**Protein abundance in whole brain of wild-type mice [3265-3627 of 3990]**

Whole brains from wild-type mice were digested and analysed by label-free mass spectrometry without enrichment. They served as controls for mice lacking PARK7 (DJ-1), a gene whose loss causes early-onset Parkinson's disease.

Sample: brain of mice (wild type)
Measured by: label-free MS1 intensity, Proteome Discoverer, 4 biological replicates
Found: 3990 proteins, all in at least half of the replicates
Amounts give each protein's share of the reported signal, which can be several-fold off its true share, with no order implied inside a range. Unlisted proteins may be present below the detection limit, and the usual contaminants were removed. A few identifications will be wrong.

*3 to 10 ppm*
gene	description
1700019D03Rik	Small membrane A-kinase anchor protein
Abca2	ATP-binding cassette sub-family A member 2
Abhd3	Phospholipase ABHD3
Acsf3	Malonate--CoA ligase ACSF3, mitochondrial
Adam10	Disintegrin and metalloproteinase domain-containing protein 10
Adar	Double-stranded RNA-specific adenosine deaminase
Adck1	AarF domain-containing protein kinase 1
Adcy1	Adenylate cyclase type 1
Adgrg1	Adhesion G-protein coupled receptor G1
Aftph	Aftiphilin
Akap8	A-kinase anchor protein 8
Aktip	AKT-interacting protein
Amdhd2	N-acetylglucosamine-6-phosphate deacetylase
Amer2	APC membrane recruitment protein 2
Ankrd13d	Ankyrin repeat domain-containing protein 13D
Ankrd28	Serine/threonine-protein phosphatase 6 regulatory ankyrin repeat subunit A
Ankrd46	Ankyrin repeat domain-containing protein 46
Ankrd63	Ankyrin repeat domain-containing protein 63
Ano10	Anoctamin-10
Anxa4	Annexin A4
Ap3s2	AP-3 complex subunit sigma-2
Apba2	Amyloid-beta A4 precursor protein-binding family A member 2
Apc	Adenomatous polyposis coli protein
Arhgap23	Rho GTPase-activating protein 23
Arpc1b	Actin-related protein 2/3 complex subunit 1B
Arsa	Arylsulfatase A
Arvcf	Splicing regulator ARVCF
Atg2b	Autophagy-related protein 2 homolog B
Atrx	Transcriptional regulator ATRX
Avp	Vasopressin-neurophysin 2-copeptin
Babam2	BRISC and BRCA1-A complex member 2
Bad	Bcl2-associated agonist of cell death
Bag3	BAG family molecular chaperone regulator 3
Bckdhb	2-oxoisovalerate dehydrogenase subunit beta, mitochondrial
Birc6	Dual E2 ubiquitin-conjugating enzyme/E3 ubiquitin-protein ligase BIRC6
Bnip3	BCL2/adenovirus E1B 19 kDa protein-interacting protein 3
C1qtnf4	Complement C1q tumor necrosis factor-related protein 4
C2cd4c	C2 calcium-dependent domain-containing protein 4C
C2cd5	C2 domain-containing protein 5
Camlg	Guided entry of tail-anchored proteins factor CAMLG
Camsap2	Calmodulin-regulated spectrin-associated protein 2
Casp3	Caspase-3
Cav1	Caveolin-1
Cbarp	Voltage-dependent calcium channel beta subunit-associated regulatory protein
Ccar1	Cell division cycle and apoptosis regulator protein 1
Ccdc90b	Coiled-coil domain-containing protein 90B, mitochondrial
Cdc16	Cell division cycle protein 16 homolog
Cdc26	Anaphase-promoting complex subunit CDC26
Cdc42se2	CDC42 small effector protein 2
Cdk17	Cyclin-dependent kinase 17
Clpx	ATP-dependent clpX-like chaperone, mitochondrial
Cmtm4	CKLF-like MARVEL transmembrane domain-containing protein 4
Cnbp	CCHC-type zinc finger nucleic acid binding protein
Commd1	COMM domain-containing protein 1
Commd2	COMM domain-containing protein 2
Commd3	COMM domain-containing protein 3
Commd8	COMM domain-containing protein 8
Coq7	NADPH-dependent 3-demethoxyubiquinone 3-hydroxylase, mitochondrial
Cpne2	Copine-2
Cpne9	Copine-9
Csnk1d	Casein kinase I isoform delta
Ctps2	CTP synthase 2
Ctsl	Procathepsin L
Cuedc2	CUE domain-containing protein 2
Cul4a	Cullin-4A
Custos	Protein CUSTOS
Cyth1	Cytohesin-1
Dbndd1	Dysbindin domain-containing protein 1
Dctn5	Dynactin subunit 5
Ddrgk1	DDRGK domain-containing protein 1
Dhodh	Dihydroorotate dehydrogenase (quinone), mitochondrial
Dhx36	ATP-dependent DNA/RNA helicase DHX36
Dkc1	H/ACA ribonucleoprotein complex subunit DKC1
Dmxl1	DmX-like protein 1
Dner	Delta and Notch-like epidermal growth factor-related receptor
Dpp8	Dipeptidyl peptidase 8
Dpp9	Dipeptidyl peptidase 9
Dtx3	Probable E3 ubiquitin-protein ligase DTX3
Dus3l	tRNA-dihydrouridine(47) synthase [NAD(P)(+)]-like
Dzank1	Double zinc ribbon and ankyrin repeat-containing protein 1
Ecsit	Evolutionarily conserved signaling intermediate in Toll pathway, mitochondrial
Eef1akmt2	EEF1A lysine methyltransferase 2
Eefsec	Selenocysteine-specific elongation factor
Eif2a	Eukaryotic translation initiation factor 2A
Eif2b2	Translation initiation factor eIF2B subunit beta
Eif2b4	Translation initiation factor eIF2B subunit delta
Eif4ebp2	Eukaryotic translation initiation factor 4E-binding protein 2
Elp4	Elongator complex protein 4
Emc3	ER membrane protein complex subunit 3
Ermp1	Endoplasmic reticulum metallopeptidase 1
Etnppl	Ethanolamine-phosphate phospho-lyase
Fads2	Acyl-CoA 6-desaturase
Faf1	FAS-associated factor 1
Fam171a2	Protein FAM171A2
Fbll1	RNA 2'-O-methyltransferase FBLL1
Fbln5	Fibulin-5
Fbxo21	F-box only protein 21
Fbxo3	F-box only protein 3
Fcsk	L-fucose kinase
Ferry3	FERRY endosomal RAB5 effector complex subunit 3
Fntb	Protein farnesyltransferase subunit beta
Fto	Alpha-ketoglutarate-dependent dioxygenase FTO
Fyttd1	UAP56-interacting factor
Gab1	GRB2-associated-binding protein 1
Gabra3	Gamma-aminobutyric acid receptor subunit alpha-3
Galk2	N-acetylgalactosamine kinase
Gatad2b	Transcriptional repressor p66-beta
Gatc	Glutamyl-tRNA(Gln) amidotransferase subunit C, mitochondrial
Gcc2	GRIP and coiled-coil domain-containing protein 2
Gdpgp1	GDP-D-glucose phosphorylase 1
Gfus	GDP-L-fucose synthase
Ggact	Gamma-glutamylaminecyclotransferase
Gm2a	Ganglioside GM2 activator
Gmppa	Mannose-1-phosphate guanylyltransferase regulatory subunit alpha
Gng10	Guanine nucleotide-binding protein G(I)/G(S)/G(O) subunit gamma-10
Gpc4	Glypican-4
Gprasp1	G-protein coupled receptor-associated sorting protein 1
Gpt	Alanine aminotransferase 1
Grk6	G protein-coupled receptor kinase 6
Grm8	Metabotropic glutamate receptor 8
Grn	Progranulin
Gstt1	Glutathione S-transferase theta-1
Gstt3	Glutathione S-transferase theta-3
Guf1	Translation factor Guf1, mitochondrial
H2ac21	Histone H2A type 2-B
Hdhd3	Haloacid dehalogenase-like hydrolase domain-containing protein 3
Hid1	Protein HID1
Hmgn5	High mobility group nucleosome-binding domain-containing protein 5
Hspa1l	Heat shock 70 kDa protein 1-like
Hspbp1	Hsp70-binding protein 1
Ik	Protein Red
Il1rapl1	Interleukin-1 receptor accessory protein-like 1
Iqcb1	IQ calmodulin-binding motif-containing protein 1
Ist1	IST1 homolog
Itga6	Integrin alpha-6
Itgav	Integrin alpha-V
Katnb1	Katanin p80 WD40 repeat-containing subunit B1
Kcna4	Potassium voltage-gated channel subfamily A member 4
Kcnab1	Voltage-gated potassium channel subunit beta-1
Kcnj6	G protein-activated inward rectifier potassium channel 2
Kctd8	BTB/POZ domain-containing protein KCTD8
Kdm3a	Lysine-specific demethylase 3A
Khdrbs3	KH domain-containing, RNA-binding, signal transduction-associated protein 3
Klc4	Kinesin light chain 4
Lama4	Laminin subunit alpha-4
Lamtor2	Ragulator complex protein LAMTOR2
Lemd3	Inner nuclear membrane protein Man1
Lpp	Lipoma-preferred partner homolog
Lrrtm1	Leucine-rich repeat transmembrane neuronal protein 1
Lrsam1	E3 ubiquitin-protein ligase LRSAM1
Luc7l3	Luc7-like protein 3
Maged1	Melanoma-associated antigen D1
Map1s	Microtubule-associated protein 1S
Map4k3	Mitogen-activated protein kinase kinase kinase kinase 3
Mapk8	Mitogen-activated protein kinase 8
Mark4	MAP/microtubule affinity-regulating kinase 4
Mast1	Microtubule-associated serine/threonine-protein kinase 1
Matk	Megakaryocyte-associated tyrosine-protein kinase
Mcat	Malonyl-CoA-acyl carrier protein transacylase, mitochondrial
Mertk	Tyrosine-protein kinase Mer
Miga2	Mitoguardin 2
Mios	GATOR2 complex protein MIOS
Mmaa	Methylmalonic aciduria type A homolog, mitochondrial
Mmgt1	ER membrane protein complex subunit 5
Mms19	MMS19 nucleotide excision repair protein homolog
Mpdz	Multiple PDZ domain protein
Mrpl1	Large ribosomal subunit protein uL1m
Mrpl11	Large ribosomal subunit protein uL11m
Mrpl22	Large ribosomal subunit protein uL22m
Mrpl39	Large ribosomal subunit protein mL39
Mrpl4	Large ribosomal subunit protein uL4m
Mrpl49	Large ribosomal subunit protein mL49
Mrps11	Small ribosomal subunit protein uS11m
Mrps31	Small ribosomal subunit protein mS31
Mrps6	Small ribosomal subunit protein bS6m
Mt-Cyb	Cytochrome b
Mtmr2	Phosphatidylinositol-3,5-bisphosphate 3-phosphatase MTMR2
Mtmr9	Myotubularin-related protein 9
Mtrex	Exosome RNA helicase MTR4
Mvd	Diphosphomevalonate decarboxylase
Mvp	Major vault protein
Naa25	N-alpha-acetyltransferase 25, NatB auxiliary subunit
Naa50	N-alpha-acetyltransferase 50
Naprt	Nicotinate phosphoribosyltransferase
Nck2	Cytoplasmic protein NCK2
Ngly1	Peptide-N(4)-(N-acetyl-beta-glucosaminyl)asparagine amidase
Nrbp2	Nuclear receptor-binding protein 2
Nt5m	5'(3')-deoxyribonucleotidase, mitochondrial
Nudcd2	NudC domain-containing protein 2
Olfm2	Noelin-2
Osbp2	Oxysterol-binding protein 2
Osbpl2	Oxysterol-binding protein-related protein 2
Otud7a	OTU domain-containing protein 7A
Oxnad1	Oxidoreductase NAD-binding domain-containing protein 1
Pacs2	Phosphofurin acidic cluster sorting protein 2
Pacsin3	Protein kinase C and casein kinase II substrate protein 3
Pak5	Serine/threonine-protein kinase PAK 5
Pank4	4'-phosphopantetheine phosphatase
Parp1	Poly [ADP-ribose] polymerase 1
Pars2	Probable proline--tRNA ligase, mitochondrial
Pde12	2',5'-phosphodiesterase 12
Pde4a	3',5'-cyclic-AMP phosphodiesterase 4A
Pde8b	High affinity cAMP-specific and IBMX-insensitive 3',5'-cyclic phosphodiesterase 8B
Pdlim5	PDZ and LIM domain protein 5
Pfkfb2	6-phosphofructo-2-kinase/fructose-2,6-bisphosphatase 2
Pgap1	GPI inositol-deacylase
Phka1	Phosphorylase b kinase regulatory subunit alpha, skeletal muscle isoform
Pick1	PRKCA-binding protein
Pik3r1	Phosphatidylinositol 3-kinase regulatory subunit alpha
Plbd2	Putative phospholipase B-like 2
Plxnc1	Plexin-C1
Pnpt1	Polyribonucleotide nucleotidyltransferase 1, mitochondrial
Podxl2	Podocalyxin-like protein 2
Polr2h	DNA-directed RNA polymerases I, II, and III subunit RPABC3
Pomgnt2	Protein O-linked-mannose beta-1,4-N-acetylglucosaminyltransferase 2
Ppcs	Phosphopantothenate--cysteine ligase
Ppih	Peptidyl-prolyl cis-trans isomerase H
Ppp1r8	Nuclear inhibitor of protein phosphatase 1
Ppp2r2c	Serine/threonine-protein phosphatase 2A 55 kDa regulatory subunit B gamma isoform
Ppp2r2d	Serine/threonine-protein phosphatase 2A 55 kDa regulatory subunit B delta isoform
Pptc7	Protein phosphatase PTC7 homolog
Prdx4	Peroxiredoxin-4
Prickle2	Prickle-like protein 2
Prkab1	5'-AMP-activated protein kinase subunit beta-1
Prkag2	5'-AMP-activated protein kinase subunit gamma-2
Prkci	Protein kinase C iota type
Prmt3	Protein arginine N-methyltransferase 3
Prrc1	Protein PRRC1
Psmd10	26S proteasome non-ATPase regulatory subunit 10
Psmf1	Proteasome inhibitor PI31 subunit
Psmg1	Proteasome assembly chaperone 1
Ptbp1	Polypyrimidine tract-binding protein 1
Ptpn9	Tyrosine-protein phosphatase non-receptor type 9
Ptprg	Receptor-type tyrosine-protein phosphatase gamma
Pum1	Pumilio homolog 1
Rab2b	Ras-related protein Rab-2B
Rab31	Ras-related protein Rab-31
Rad21	Double-strand-break repair protein rad21 homolog
Rae1	mRNA export factor
Rap2c	Ras-related protein Rap-2c
Rbm10	RNA-binding protein 10
Rem2	GTP-binding protein REM 2
Rilpl1	RILP-like protein 1
Rlbp1	Retinaldehyde-binding protein 1
Rmnd1	Required for meiotic nuclear division protein 1 homolog
Rmnd5a	E3 ubiquitin-protein ligase RMND5A
Rnf7	RING-box protein 2
Robo2	Roundabout homolog 2
Rprd1b	Regulation of nuclear pre-mRNA domain-containing protein 1B
Rps6ka2	Ribosomal protein S6 kinase alpha-2
Rras	Ras-related protein R-Ras
Rundc3a	RUN domain-containing protein 3A
Rusf1	RUS family member 1
Ryr3	Ryanodine receptor 3
Scfd2	Sec1 family domain-containing protein 2
Sec63	Translocation protein SEC63 homolog
Selenof	Selenoprotein F
Serpinb1b	Leukocyte elastase inhibitor B
Serpine2	Glia-derived nexin
Sfr1	Swi5-dependent recombination DNA repair protein 1 homolog
Sgpl1	Sphingosine-1-phosphate lyase 1
Shfl	Shiftless antiviral inhibitor of ribosomal frameshifting protein homolog
Shisa6	Protein shisa-6
Shisa9	Protein shisa-9
Slc22a17	Solute carrier family 22 member 17
Slc25a51	Mitochondrial nicotinamide adenine dinucleotide transporter SLC25A51
Slc8a3	Sodium/calcium exchanger 3
Smarca4	SWI/SNF-related matrix-associated actin-dependent regulator of chromatin subfamily A member 4
Smcr8	Guanine nucleotide exchange protein SMCR8
Smdt1	Essential MCU regulator, mitochondrial
Snf8	Vacuolar-sorting protein SNF8
Snx32	Sorting nexin-32
Sorcs2	VPS10 domain-containing receptor SorCS2
Sos1	Son of sevenless homolog 1
Spart	Spartin
Spast	Spastin
Sphkap	A-kinase anchor protein SPHKAP
Spon1	Spondin-1
Spred1	Sprouty-related, EVH1 domain-containing protein 1
Spryd7	SPRY domain-containing protein 7
Spta1	Spectrin alpha chain, erythrocytic 1
Sqor	Sulfide:quinone oxidoreductase, mitochondrial
Sra1	Steroid receptor RNA activator 1
Srsf10	Serine/arginine-rich splicing factor 10
Srsf6	Serine/arginine-rich splicing factor 6
Stam2	Signal transducing adapter molecule 2
Stim2	Stromal interaction molecule 2
Stk4	Serine/threonine-protein kinase 4
Stmn2	Stathmin-2
Stx18	Syntaxin-18
Stx5	Syntaxin-5
Suox	Sulfite oxidase, mitochondrial
Syt17	Synaptotagmin-17
Tango2	Transport and Golgi organization 2 homolog
Tax1bp1	Tax1-binding protein 1 homolog
Tbcc	Tubulin-specific chaperone C
Tbk1	Serine/threonine-protein kinase TBK1
Tbl2	Transducin beta-like protein 2
Tbrg4	FAST kinase domain-containing protein 4
Tenm1	Teneurin-1
Tenm2	Teneurin-2
Tiam1	Rho guanine nucleotide exchange factor TIAM1
Tmeff1	Tomoregulin-1
Tmem222	Transmembrane protein 222
Tmem63b	Mechanosensitive cation channel TMEM63B
Tmub1	Transmembrane and ubiquitin-like domain-containing protein 1
Tor1aip1	Torsin-1A-interacting protein 1
Tpbg	Trophoblast glycoprotein
Tph2	Tryptophan 5-hydroxylase 2
Trappc5	Trafficking protein particle complex subunit 5
Tspyl4	Testis-specific Y-encoded-like protein 4
Uap1	UDP-N-acetylhexosamine pyrophosphorylase
Ubash3b	Ubiquitin-associated and SH3 domain-containing protein B
Ube2e2	Ubiquitin-conjugating enzyme E2 E2
Ube2q1	Ubiquitin-conjugating enzyme E2 Q1
Ubp1	Upstream-binding protein 1
Ubr2	E3 ubiquitin-protein ligase UBR2
Ubtf	Nucleolar transcription factor 1
Umps	Uridine 5'-monophosphate synthase
Uprt	Uracil phosphoribosyltransferase homolog
Urod	Uroporphyrinogen decarboxylase
Usp11	Ubiquitin carboxyl-terminal hydrolase 11
Usp19	Ubiquitin carboxyl-terminal hydrolase 19
Vars2	Valine--tRNA ligase, mitochondrial
Vps26c	Vacuolar protein sorting-associated protein 26C
Vps41	Vacuolar protein sorting-associated protein 41 homolog
Vps4a	Vacuolar protein sorting-associated protein 4A
Vps8	Vacuolar protein sorting-associated protein 8 homolog
Washc5	WASH complex subunit 5
Wdr41	WD repeat-containing protein 41
Wdr91	WD repeat-containing protein 91
Xpo5	Exportin-5
Xpot	Exportin-T
Yars2	Tyrosine--tRNA ligase, mitochondrial
Yif1b	Protein YIF1B
Ylpm1	YLP motif-containing protein 1
Yme1l1	ATP-dependent zinc metalloprotease YME1L1
Zzef1	Zinc finger ZZ-type and EF-hand domain-containing protein 1

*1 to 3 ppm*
gene_name	protein
Aacs	Acetoacetyl-CoA synthetase
Amfr	E3 ubiquitin-protein ligase AMFR
Armcx3	Armadillo repeat-containing X-linked protein 3
Atp8a2	Phospholipid-transporting ATPase IB
Bzw2	eIF5-mimic protein 1
Cartpt	Cocaine- and amphetamine-regulated transcript protein
Ccdc9	Coiled-coil domain-containing protein 9
Csnk1a1	Casein kinase I isoform alpha
Fbxo7	F-box only protein 7
Fhip2a	FHF complex subunit HOOK interacting protein 2A
Gatb	Glutamyl-tRNA(Gln) amidotransferase subunit B, mitochondrial
Gpc6	Glypican-6
Lpgat1	Acyl-CoA:lysophosphatidylglycerol acyltransferase 1
Mapk9	Mitogen-activated protein kinase 9
Mef2d	Myocyte-specific enhancer factor 2D
Mrpl28	Large ribosomal subunit protein bL28m
Myo1c	Unconventional myosin-Ic
Npl	N-acetylneuraminate lyase
Ppox	Protoporphyrinogen oxidase
Ppp1r14b	Protein phosphatase 1 regulatory subunit 14B
Ppp4r2	Serine/threonine-protein phosphatase 4 regulatory subunit 2
Rsl1d1	Ribosomal L1 domain-containing protein 1
Smarcd1	SWI/SNF-related matrix-associated actin-dependent regulator of chromatin subfamily D member 1
Tubgcp3	Gamma-tubulin complex component 3
Zfyve1	Zinc finger FYVE domain-containing protein 1